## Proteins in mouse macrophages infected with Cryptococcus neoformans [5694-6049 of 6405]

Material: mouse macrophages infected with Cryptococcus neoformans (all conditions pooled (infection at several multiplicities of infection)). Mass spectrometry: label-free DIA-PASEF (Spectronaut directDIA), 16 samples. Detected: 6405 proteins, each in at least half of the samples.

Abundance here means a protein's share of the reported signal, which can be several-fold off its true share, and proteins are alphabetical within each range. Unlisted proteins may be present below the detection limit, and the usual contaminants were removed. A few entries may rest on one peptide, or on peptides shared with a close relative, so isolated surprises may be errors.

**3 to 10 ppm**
gene	name	matched species
Abcc4	ATP-binding cassette sub-family C member 4	Mus musculus
Abcc5	ATP-binding cassette sub-family C member 5	Mus musculus
Acss2	Acetyl-coenzyme A synthetase, cytoplasmic	Mus musculus
Actr6	Actin-related protein 6	Mus musculus
Adap2	Arf-GAP with dual PH domain-containing protein 2	Mus musculus
Akap13	A-kinase anchor protein 13	Mus musculus
Ankle1	Ankyrin repeat and LEM domain-containing protein 1	Mus musculus
Ankmy2	Ankyrin repeat and MYND domain-containing protein 2	Mus musculus
Ankrd27	Ankyrin repeat domain-containing protein 27	Mus musculus
Ankrd28	Serine/threonine-protein phosphatase 6 regulatory ankyrin repeat subunit A	Mus musculus
Ano10	Anoctamin-10	Mus musculus
Ap4s1	AP-4 complex subunit sigma-1	Mus musculus
Apbb2	Amyloid beta precursor protein binding family B member 2	Mus musculus
Arid4a	AT-rich interactive domain-containing protein 4A	Mus musculus
Arl14ep	ARL14 effector protein	Mus musculus
Arl4c	ADP-ribosylation factor-like protein 4C	Mus musculus
Aurka	Aurora kinase A	Mus musculus
Avl9	Late secretory pathway protein AVL9 homolog	Mus musculus
B4galt7	Beta-1,4-galactosyltransferase 7	Mus musculus
Bcl2l1	Bcl-2-like protein 1	Mus musculus
Bcl7a	B-cell CLL/lymphoma 7 protein family member A	Mus musculus
Bclaf3	BCLAF1 and THRAP3 family member 3	Mus musculus
Bet1	BET1 homolog	Mus musculus
Brca1	Breast cancer type 1 susceptibility protein homolog	Mus musculus
C1d	Nuclear nucleic acid-binding protein C1D	Mus musculus
C5ar1	C5a anaphylatoxin chemotactic receptor 1	Mus musculus
Camk1d	Calcium/calmodulin-dependent protein kinase type 1D	Mus musculus
Card19	Caspase recruitment domain-containing protein 19	Mus musculus
CBR1	NADH-cytochrome b5 reductase 1	Cryptococcus neoformans
Ccdc51	Mitochondrial potassium channel	Mus musculus
Ccnd1	G1/S-specific cyclin-D1	Mus musculus
Ccnl2	Cyclin-L2	Mus musculus
Ccny	Cyclin-Y	Mus musculus
Cdca7l	Cell division cycle-associated 7-like protein	Mus musculus
Cep76	Centrosomal protein of 76 kDa	Mus musculus
Cetn2	Centrin-2	Mus musculus
Chd7	Chromodomain-helicase-DNA-binding protein 7	Mus musculus
Clcc1	Chloride channel CLIC-like protein 1	Mus musculus
Cmip	C-Maf-inducing protein	Mus musculus
Cmpk2	UMP-CMP kinase 2, mitochondrial	Mus musculus
CNA00190	kynurenine--oxoglutarate transaminase	Cryptococcus neoformans
CNA00740	glutamine--tRNA ligase	Cryptococcus neoformans
CNA00830	Mitochondrial pyruvate carrier	Cryptococcus neoformans
CNA01850	hydroxyacid-oxoacid transhydrogenase	Cryptococcus neoformans
CNA01870	AP-1 complex subunit gamma	Cryptococcus neoformans
CNA02290	isoleucine--tRNA ligase	Cryptococcus neoformans
CNA02490	RRM domain-containing protein	Cryptococcus neoformans
CNA02940	3-hydroxyisobutyryl-CoA hydrolase	Cryptococcus neoformans
CNA03740	Eukaryotic initiation factor 4F subunit P130, putative	Cryptococcus neoformans
CNA04310	3-isopropylmalate dehydrogenase	Cryptococcus neoformans
CNA04420	Electron transfer flavoprotein-ubiquinone oxidoreductase	Cryptococcus neoformans
CNA05130	Cation-transporting P-type ATPase N-terminal domain-containing protein	Cryptococcus neoformans
CNA07220	Imidazole glycerol phosphate synthase hisHF	Cryptococcus neoformans
CNA07490	Ribosomal protein L35, putative	Cryptococcus neoformans
CNA08080	E3 ubiquitin ligase complex SCF subunit	Cryptococcus neoformans
CNB01150	Threonine synthase	Cryptococcus neoformans
CNB01200	Probable quinone oxidoreductase	Cryptococcus neoformans
CNB02380	Transcription factor, putative	Cryptococcus neoformans
CNB02430	Regulation of translational elongation-related protein, putative	Cryptococcus neoformans
CNB03530	Protein tyrosine kinase, putative	Cryptococcus neoformans
CNB04190	Translocase of outer membrane 40 kDa subunit	Cryptococcus neoformans
CNB04960	PCI domain-containing protein	Cryptococcus neoformans
CNB05570	Coatomer subunit beta'	Cryptococcus neoformans
CNC01220	cystathionine gamma-synthase	Cryptococcus neoformans
CNC01930	Mitochondrial outer membrane 72K protein	Cryptococcus neoformans
CNC03000	DUF1014-domain-containing protein	Cryptococcus neoformans
CNC03120	Transmembrane protein, putative	Cryptococcus neoformans
CNC05270	YHM1, putative	Cryptococcus neoformans
CNC05290	Hydrolase, putative	Cryptococcus neoformans
CNC06310	CORD and CS domain-containing protein	Cryptococcus neoformans
CND00180	NAD-specific glutamate dehydrogenase	Cryptococcus neoformans
CND00300	ATP-binding cassette (ABC) transporter, putative	Cryptococcus neoformans
CND01910	RRM domain-containing protein	Cryptococcus neoformans
CND02170	116 kDa u5 small nuclear ribonucleoprotein component, putative	Cryptococcus neoformans
CND02370	Eukaryotic translation initiation factor 3 subunit K	Cryptococcus neoformans
CND02510	hydroxyacylglutathione hydrolase	Cryptococcus neoformans
CND02940	H/ACA ribonucleoprotein complex subunit CBF5	Cryptococcus neoformans
CND03390	6-phosphogluconolactonase	Cryptococcus neoformans
CND03740	Aldo-keto reductase, putative	Cryptococcus neoformans
CND04430	Complex III subunit 7	Cryptococcus neoformans
CND05030	Hsp90 chaperone protein kinase-targeting subunit	Cryptococcus neoformans
CNE00880	Transmembrane 9 superfamily member	Cryptococcus neoformans
CNE02090	DNA-binding protein hexbp, putative	Cryptococcus neoformans
CNE03610	Serine/threonine-protein phosphatase	Cryptococcus neoformans
CNF00070	glutamate--tRNA ligase	Cryptococcus neoformans
CNF00870	UBC core domain-containing protein	Cryptococcus neoformans
CNF01590	Aromatic-amino-acid transaminase, putative	Cryptococcus neoformans
CNF02800	Casein kinase II subunit alpha	Cryptococcus neoformans
CNF03930	Glycogen metabolism-related protein, putative	Cryptococcus neoformans
CNF04240	Oxysterol binding protein, putative	Cryptococcus neoformans
CNF04820	Ribosome biogenesis protein UTP30	Cryptococcus neoformans
CNG00480	Coatomer subunit alpha	Cryptococcus neoformans
CNG01290	T-complex protein 1 subunit delta	Cryptococcus neoformans
CNG01470	Mitochondrial import receptor subunit TOM20	Cryptococcus neoformans
CNG02350	DIS3-like exonuclease 2	Cryptococcus neoformans
CNG02580	mannose-1-phosphate guanylyltransferase	Cryptococcus neoformans
CNG02710	t-SNARE coiled-coil homology domain-containing protein	Cryptococcus neoformans
CNG02780	Coatomer subunit beta	Cryptococcus neoformans
CNG03070	Adenylosuccinate lyase	Cryptococcus neoformans
CNG03550	26S proteasome regulatory subunit 7 homolog	Cryptococcus neoformans
CNH00330	ribose-phosphate diphosphokinase	Cryptococcus neoformans
CNH00470	SMP-30/Gluconolactonase/LRE-like region domain-containing protein	Cryptococcus neoformans
CNH01530	dihydroxy-acid dehydratase	Cryptococcus neoformans
CNH01730	NADP-dependent oxidoreductase domain-containing protein	Cryptococcus neoformans
CNH02650	Chorismate synthase	Cryptococcus neoformans
CNH03300	Coronin	Cryptococcus neoformans
CNI00240	Probable enoyl-CoA hydratase, mitochondrial	Cryptococcus neoformans
CNI02030	aspartate kinase	Cryptococcus neoformans
CNJ01100	non-specific serine/threonine protein kinase	Cryptococcus neoformans
CNJ01470	K Homology domain-containing protein	Cryptococcus neoformans
CNJ01950	Actin-related protein 2/3 complex subunit 3	Cryptococcus neoformans
CNJ02550	Large ribosomal subunit protein bL33m	Cryptococcus neoformans
CNJ03090	Glycogen debranching enzyme	Cryptococcus neoformans
CNJ03360	Small nuclear ribonucleoprotein G	Cryptococcus neoformans
CNK00290	PCI domain-containing protein	Cryptococcus neoformans
CNK01130	TIP120-family protein TIP120B, putative	Cryptococcus neoformans
CNK02380	Nucleus protein, putative	Cryptococcus neoformans
CNL05250	ATP-dependent (S)-NAD(P)H-hydrate dehydratase	Cryptococcus neoformans
CNL05520	GTP-binding protein ypt1	Cryptococcus neoformans
CNL05710	Insulin degrading enzyme, putative	Cryptococcus neoformans
CNL06110	GTP-Binding protein lepA, putative	Cryptococcus neoformans
CNM00850	Cytoplasm protein, putative	Cryptococcus neoformans
CNM01190	GTPase, putative	Cryptococcus neoformans
CNN00980	Branched-chain-amino-acid aminotransferase	Cryptococcus neoformans
Cnnm4	Metal transporter CNNM4	Mus musculus
Coq3	Ubiquinone biosynthesis O-methyltransferase, mitochondrial	Mus musculus
Cox11	Cytochrome c oxidase assembly protein COX11, mitochondrial	Mus musculus
Cpeb4/Cpeb3/Cpeb2	Cytoplasmic polyadenylation element-binding protein 4	Mus musculus
Cr1l	Complement component receptor 1-like protein	Mus musculus
Crtc3	CREB-regulated transcription coactivator 3	Mus musculus
Crybg3	Beta/gamma crystallin domain-containing protein 3	Mus musculus
Ctif	CBP80/20-dependent translation initiation factor	Mus musculus
Cyp27a1	Sterol 26-hydroxylase, mitochondrial	Mus musculus
CYP3	Peptidyl-prolyl cis-trans isomerase H	Cryptococcus neoformans
Daglb	Diacylglycerol lipase-beta	Mus musculus
Dapk1	Death-associated protein kinase 1	Mus musculus
Dennd2a	DENN domain-containing protein 2A	Mus musculus
Derpc	Decreased expression in renal and prostate cancer protein	Mus musculus
Des	Desmin	Mus musculus
Dgkh	Diacylglycerol kinase eta	Mus musculus
Dhx40	Probable ATP-dependent RNA helicase DHX40	Mus musculus
Diaph3	Protein diaphanous homolog 3	Mus musculus
Dicer1	Endoribonuclease Dicer	Mus musculus
Dis3l	DIS3-like exonuclease 1	Mus musculus
Dock4	Dedicator of cytokinesis protein 4	Mus musculus
Dph6	Diphthine--ammonia ligase	Mus musculus
Echdc2	Enoyl-CoA hydratase domain-containing protein 2, mitochondrial	Mus musculus
Edem3	ER degradation-enhancing alpha-mannosidase-like protein 3	Mus musculus
Eif1	Eukaryotic translation initiation factor 1	Mus musculus
Elmo2	Engulfment and cell motility protein 2	Mus musculus
Elof1	Transcription elongation factor 1 homolog	Mus musculus
Entpd7	Ectonucleoside triphosphate diphosphohydrolase 7	Mus musculus
Epn1	Epsin-1	Mus musculus
Eya3	Protein phosphatase EYA3	Mus musculus
Faap100	Fanconi anemia core complex-associated protein 100	Mus musculus
Fancg	Fanconi anemia group G protein homolog	Mus musculus
Fbxl20	F-box/LRR-repeat protein 20	Mus musculus
Fbxo6	F-box only protein 6	Mus musculus
Fis1	Mitochondrial fission 1 protein	Mus musculus
Fmc1	Protein FMC1 homolog	Mus musculus
Foxo3	Forkhead box protein O3	Mus musculus
Frmd4a	FERM domain-containing protein 4A	Mus musculus
Fxn	Frataxin, mitochondrial	Mus musculus
Gab2	GRB2-associated-binding protein 2	Mus musculus
Gamt	Guanidinoacetate N-methyltransferase	Mus musculus
Ggct	Gamma-glutamylcyclotransferase	Mus musculus
GLN1	Glutamine synthetase	Cryptococcus neoformans
Gon7	EKC/KEOPS complex subunit GON7	Mus musculus
Gpam	Glycerol-3-phosphate acyltransferase 1, mitochondrial	Mus musculus
Gpn1	GPN-loop GTPase 1	Mus musculus
Grk6	G protein-coupled receptor kinase 6	Mus musculus
Gstt2	Glutathione S-transferase theta-2	Mus musculus
Hacd3	Very-long-chain (3R)-3-hydroxyacyl-CoA dehydratase 3	Mus musculus
Hagh	Hydroxyacylglutathione hydrolase, mitochondrial	Mus musculus
Haus3	HAUS augmin-like complex subunit 3	Mus musculus
Hdac6	Protein deacetylase HDAC6	Mus musculus
Hmg20a	High mobility group protein 20A	Mus musculus
Hps5	BLOC-2 complex member HPS5	Mus musculus
Icmt	Protein-S-isoprenylcysteine O-methyltransferase	Mus musculus
Ifih1	Interferon-induced helicase C domain-containing protein 1	Mus musculus
Ift27	Intraflagellar transport protein 27 homolog	Mus musculus
Igf2	Insulin-like growth factor 2	Mus musculus
Igsf6	Immunoglobulin superfamily member 6	Mus musculus
Il2rg	Cytokine receptor common subunit gamma	Mus musculus
Ing4/Ing5	Inhibitor of growth protein 4	Mus musculus
Inpp5b	Type II inositol 1,4,5-trisphosphate 5-phosphatase	Mus musculus
Itfg2	KICSTOR complex protein ITFG2	Mus musculus
Jade3	Protein Jade-3	Mus musculus
Jun	Transcription factor Jun	Mus musculus
Kdm2b	Lysine-specific demethylase 2B	Mus musculus
Kif21b	Kinesin-like protein KIF21B	Mus musculus
Kin	DNA/RNA-binding protein KIN17	Mus musculus
Klhl22	Kelch-like protein 22	Mus musculus
Klhl7	Kelch-like protein 7	Mus musculus
Kmt2d	Histone-lysine N-methyltransferase 2D	Mus musculus
Kras	GTPase KRas	Mus musculus
Krtcap2	Dolichyl-diphosphooligosaccharide--protein glycosyltransferase subunit KCP2	Mus musculus
Lamc1	Laminin subunit gamma-1	Mus musculus
Ldb1	LIM domain-binding protein 1	Mus musculus
Lipt2	Octanoyl-[acyl-carrier-protein]:protein N-octanoyltransferase LIPT2, mitochondrial	Mus musculus
Lkaaear1	Protein LKAAEAR1	Mus musculus
Llgl1	Lethal(2) giant larvae protein homolog 1	Mus musculus
Llph	Protein LLP homolog	Mus musculus
Lpp	Lipoma-preferred partner homolog	Mus musculus
Lrmda	Leucine-rich melanocyte differentiation-associated protein	Mus musculus
Lyrm2	LYR motif-containing protein 2	Mus musculus
Macir	Macrophage immunometabolism regulator	Mus musculus
Map3k7	Mitogen-activated protein kinase kinase kinase 7	Mus musculus
Mapk7	Mitogen-activated protein kinase 7	Mus musculus
Mapkap1	Target of rapamycin complex 2 subunit MAPKAP1	Mus musculus
Mapre3	Microtubule-associated protein RP/EB family member 3	Mus musculus
Mcrs1	Microspherule protein 1	Mus musculus
Mcur1	Mitochondrial calcium uniporter regulator 1	Mus musculus
Med12	Mediator of RNA polymerase II transcription subunit 12	Mus musculus
Med14	Mediator of RNA polymerase II transcription subunit 14	Mus musculus
Med9	Mediator of RNA polymerase II transcription subunit 9	Mus musculus
Mettl5	rRNA N(6)-adenosine-methyltransferase METTL5	Mus musculus
Mfn1	Mitofusin-1	Mus musculus
Mid1ip1	Mid1-interacting protein 1	Mus musculus
Mink1	Misshapen-like kinase 1	Mus musculus
Mlst8	Target of rapamycin complex subunit LST8	Mus musculus
Mlxip	MLX-interacting protein	Mus musculus
Mphosph8	M-phase phosphoprotein 8	Mus musculus
Mrgbp	MRG/MORF4L-binding protein	Mus musculus
Mrpl55	Large ribosomal subunit protein mL55	Mus musculus
Mrps16	Small ribosomal subunit protein bS16m	Mus musculus
Msh3	DNA mismatch repair protein Msh3	Mus musculus
Msl1	Male-specific lethal 1 homolog	Mus musculus
Msl2	E3 ubiquitin-protein ligase MSL2	Mus musculus
Mterf3	Transcription termination factor 3, mitochondrial	Mus musculus
Mthfs	5-formyltetrahydrofolate cyclo-ligase	Mus musculus
Mtm1	Myotubularin	Mus musculus
Mtmr4	Phosphatidylinositol-3,5-bisphosphate 3-phosphatase MTMR4	Mus musculus
Mvk	Mevalonate kinase	Mus musculus
Ndufb1	NADH dehydrogenase [ubiquinone] 1 beta subcomplex subunit 1	Mus musculus
Ndufb11	NADH dehydrogenase [ubiquinone] 1 beta subcomplex subunit 11, mitochondrial	Mus musculus
Nedd4l	E3 ubiquitin-protein ligase NEDD4-like	Mus musculus
Neu1	Sialidase-1	Mus musculus
Nf1	Neurofibromin	Mus musculus
Nfia	Nuclear factor 1 A-type	Mus musculus
NIP1	Eukaryotic translation initiation factor 3 subunit C	Cryptococcus neoformans
Nlrp3	NACHT, LRR and PYD domains-containing protein 3	Mus musculus
Nprl3	GATOR1 complex protein NPRL3	Mus musculus
Nrm	Nurim	Mus musculus
Nxt1	NTF2-related export protein 1	Mus musculus
Osbpl1a	Oxysterol-binding protein-related protein 1	Mus musculus
Osbpl2	Oxysterol-binding protein-related protein 2	Mus musculus
Otud5	OTU domain-containing protein 5	Mus musculus
Pacc1	Proton-activated chloride channel	Mus musculus
Papolg	Poly(A) polymerase gamma	Mus musculus
Parp3	Protein mono-ADP-ribosyltransferase PARP3	Mus musculus
Pcmtd2	Protein-L-isoaspartate O-methyltransferase domain-containing protein 2	Mus musculus
Pdpk1	3-phosphoinositide-dependent protein kinase 1	Mus musculus
Pex1	Peroxisomal ATPase PEX1	Mus musculus
Pex13	Peroxisomal membrane protein PEX13	Mus musculus
Pex16	Peroxisomal membrane protein PEX16	Mus musculus
Plekhm1	Pleckstrin homology domain-containing family M member 1	Mus musculus
Pms2	Mismatch repair endonuclease PMS2	Mus musculus
Polr1h	DNA-directed RNA polymerase I subunit RPA12	Mus musculus
Polr2j	DNA-directed RNA polymerase II subunit RPB11	Mus musculus
Ppp1r11	E3 ubiquitin-protein ligase PPP1R11	Mus musculus
Pptc7	Protein phosphatase PTC7 homolog	Mus musculus
Prcp	Lysosomal Pro-X carboxypeptidase	Mus musculus
Prelid3b	PRELI domain containing protein 3B	Mus musculus
Prorp	Mitochondrial ribonuclease P catalytic subunit	Mus musculus
Psme4	Proteasome activator complex subunit 4	Mus musculus
Ptpn4	Tyrosine-protein phosphatase non-receptor type 4	Mus musculus
Ptrh1	Probable peptidyl-tRNA hydrolase	Mus musculus
Pusl1	tRNA pseudouridine synthase-like 1	Mus musculus
Q8R3Y5	Uncharacterized protein C19orf47 homolog	Mus musculus
Q9CWU4	UPF0690 protein C1orf52 homolog	Mus musculus
Rab13	Ras-related protein Rab-13	Mus musculus
Rasa4	Ras GTPase-activating protein 4	Mus musculus
Rbks	Ribokinase	Mus musculus
Rbm12b2	RNA-binding protein 12B-B	Mus musculus
Rbm45	RNA-binding protein 45	Mus musculus
Rcc1l	RCC1-like G exchanging factor-like protein	Mus musculus
Rgs10	Regulator of G-protein signaling 10	Mus musculus
Rlim	E3 ubiquitin-protein ligase RLIM	Mus musculus
Rpe	Ribulose-phosphate 3-epimerase	Mus musculus
Rpusd3	Mitochondrial mRNA pseudouridine synthase Rpusd3	Mus musculus
Rxra	Retinoic acid receptor RXR-alpha	Mus musculus
Sacs	Sacsin	Mus musculus
Samd9l	Sterile alpha motif domain-containing protein 9-like	Mus musculus
Scaf1	Splicing factor, arginine/serine-rich 19	Mus musculus
Scaf4	SR-related and CTD-associated factor 4	Mus musculus
Scd1	Acyl-CoA desaturase 1	Mus musculus
Sdhd	Succinate dehydrogenase [ubiquinone] cytochrome b small subunit, mitochondrial	Mus musculus
Sec11a	Signal peptidase complex catalytic subunit SEC11A	Mus musculus
SEC24	Protein transport protein SEC24	Cryptococcus neoformans
Senp8	Sentrin-specific protease 8	Mus musculus
Shq1	Protein SHQ1 homolog	Mus musculus
Sidt2	SID1 transmembrane family member 2	Mus musculus
Simc1	SUMO-interacting motif-containing protein 1	Mus musculus
Slc19a1	Reduced folate transporter	Mus musculus
Slc28a2	Sodium/nucleoside cotransporter 2	Mus musculus
Slc38a2	Sodium-coupled neutral amino acid symporter 2	Mus musculus
Smap	Small acidic protein	Mus musculus
Smarca1	SWI/SNF-related matrix-associated actin-dependent regulator of chromatin subfamily A member 1	Mus musculus
Smg9	Nonsense-mediated mRNA decay factor SMG9	Mus musculus
Specc1l	Cytospin-A	Mus musculus
Spmip4	Sperm-associated microtubule inner protein 4	Mus musculus
Sqle	Squalene monooxygenase	Mus musculus
Stk17b	Serine/threonine-protein kinase 17B	Mus musculus
Sts	Steryl-sulfatase	Mus musculus
Tanc1	Protein TANC1	Mus musculus
Tasor	Protein TASOR	Mus musculus
Tatdn1	Deoxyribonuclease TATDN1	Mus musculus
Tceanc2	Transcription elongation factor A N-terminal and central domain-containing protein 2	Mus musculus
Tdrd3	Tudor domain-containing protein 3	Mus musculus
Terf2ip	Telomeric repeat-binding factor 2-interacting protein 1	Mus musculus
Thap4	Peroxynitrite isomerase THAP4	Mus musculus
Them6	Protein THEM6	Mus musculus
Thoc7	THO complex subunit 7 homolog	Mus musculus
TIM9	Mitochondrial import inner membrane translocase subunit TIM9	Cryptococcus neoformans
Tjap1	Tight junction-associated protein 1	Mus musculus
Tlr9	Toll-like receptor 9	Mus musculus
Tmed1	Transmembrane emp24 domain-containing protein 1	Mus musculus
Tmem120a	Transmembrane protein 120A	Mus musculus
Tmem131	Transmembrane protein 131	Mus musculus
Tmem167a	Protein kish-A	Mus musculus
Tnfaip2	Tumor necrosis factor alpha-induced protein 2	Mus musculus
Tor1b	Torsin-1B	Mus musculus
Tp53rkb	EKC/KEOPS complex subunit Tp53rkb	Mus musculus
Tprn	Taperin	Mus musculus
Trafd1	TRAF-type zinc finger domain-containing protein 1	Mus musculus
Trdmt1	tRNA (cytosine(38)-C(5))-methyltransferase	Mus musculus
Trim16	Tripartite motif-containing protein 16	Mus musculus
Trmt2b	tRNA (uracil-5-)-methyltransferase homolog B	Mus musculus
Tspyl1	Testis-specific Y-encoded-like protein 1	Mus musculus
Ttc12	Tetratricopeptide repeat protein 12	Mus musculus
Tut4	Terminal uridylyltransferase 4	Mus musculus
Ube2j2	Ubiquitin-conjugating enzyme E2 J2	Mus musculus
Ung	Uracil-DNA glycosylase	Mus musculus
Uxs1	UDP-glucuronic acid decarboxylase 1	Mus musculus
Vhl	von Hippel-Lindau disease tumor suppressor	Mus musculus
Virma	Protein virilizer homolog	Mus musculus
Vps37c	Vacuolar protein sorting-associated protein 37C	Mus musculus
Wrn	Bifunctional 3'-5' exonuclease/ATP-dependent helicase WRN	Mus musculus
Xxylt1	Xyloside xylosyltransferase 1	Mus musculus
Yipf3	Protein YIPF3	Mus musculus
Zc3h14	Zinc finger CCCH domain-containing protein 14	Mus musculus
Zcchc17	Zinc finger CCHC domain-containing protein 17	Mus musculus
Zfp91	E3 ubiquitin-protein ligase ZFP91	Mus musculus
Zfyve26	Zinc finger FYVE domain-containing protein 26	Mus musculus
Znrf2	E3 ubiquitin-protein ligase ZNRF2	Mus musculus
Zyg11b	Protein zyg-11 homolog B	Mus musculus

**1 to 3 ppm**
symbol	protein	organism
Atf1	Cyclic AMP-dependent transcription factor ATF-1	Mus musculus
Cactin	Splicing factor Cactin	Mus musculus
Cfp	Properdin	Mus musculus
CLU1	Clustered mitochondria protein homolog	Cryptococcus neoformans
Coq9	Ubiquinone biosynthesis protein COQ9, mitochondrial	Mus musculus
Dhrs3	Short-chain dehydrogenase/reductase 3	Mus musculus
Dnase1l1	Deoxyribonuclease-1-like 1	Mus musculus
Srsf4	Serine/arginine-rich splicing factor 4	Mus musculus
Thumpd2	U6 snRNA (guanine-N(2))-methyltransferase THUMPD2	Mus musculus